Title: METRN, Meteorin, Homo sapiens

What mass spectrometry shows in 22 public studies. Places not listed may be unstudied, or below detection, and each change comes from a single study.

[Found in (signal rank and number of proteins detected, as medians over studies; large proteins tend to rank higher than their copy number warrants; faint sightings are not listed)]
lens capsule | rank 80 of 680 (2 studies, 64 to 95)
germinal vesicle oocytes | rank 340 of 6000 (1 study)
2-cell embryo | rank 350 of 6100 (1 study)
seminal plasma | rank 320 of 780 (1 study)
blastocyst | rank 1100 of 5800 (1 study)
anterior lens capsule | rank 1000 of 5500 (1 study)
semen | rank 700 of 1800 (1 study)
meninges | rank 1700 of 3100 (1 study)
telencephalic organoids | rank 2600 of 5900 (1 study)
midbrain organoids | rank 2800 of 6300 (1 study)
sperm | rank 2900 of 5000 (5 studies, 1700 to 3900)
cerebral organoids | rank 4300 of 7800 (1 study)
pancreatic islets | rank 4200 of 6900 (1 study)

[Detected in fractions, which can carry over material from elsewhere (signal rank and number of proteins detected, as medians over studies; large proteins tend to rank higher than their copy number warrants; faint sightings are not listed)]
LNCaP cells, extracellular vesicles | rank 670 of 3800 (1 study)
iPSC-derived astrocytes, culture medium | rank 600 of 3100 (1 study)
A549 cells, early endosomes (Homo sapiens with Influenza A virus) | rank 1300 of 7400 (1 study)
A549 cells, late endosomes (Homo sapiens with Influenza A virus) | rank 1300 of 7200 (1 study)

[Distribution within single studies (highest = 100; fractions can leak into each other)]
HCC1569 cells 100, MCF7 cells 64, HCC70 cells 62, LCC2 cells 59, down to HCC1187 cells 42

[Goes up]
microsatellite stable colorectal cancer vs healthy colon, in newly synthesized secreted proteins in culture medium of patient-derived colon organoids: 23× (n=3)
narciclasine (24 h) vs DMSO, in human HMC3 microglial cells: 1.6× (n=3)
day 3 vs day 0 of neuronal induction, 2D culture, in human ReNcell neural stem cells differentiated into neurons: 2× (n=2)
day 8 vs day 0 of neuronal induction, 2D culture, in human ReNcell neural stem cells differentiated into neurons: 2.3× (n=2)
day 18 vs day 0 of neuronal induction, 2D culture, in human ReNcell neural stem cells differentiated into neurons: 3.6× (n=2)
day 3 vs day 0 of neuronal induction, 3D culture, in human ReNcell neural stem cells differentiated into neurons: 2.6× (n=2); this study has 2 more such comparisons